== Transgelin (MGAL_10B074503), Mytilus galloprovincialis ==

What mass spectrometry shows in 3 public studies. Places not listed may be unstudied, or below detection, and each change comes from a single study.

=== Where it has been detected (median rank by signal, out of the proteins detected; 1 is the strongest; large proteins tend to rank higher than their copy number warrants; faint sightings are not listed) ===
• hemocytes; #76 of 1100 (1 study)
• gill; #600 of 3600 (1 study)
• oocytes; #1100 of 2700 (1 study)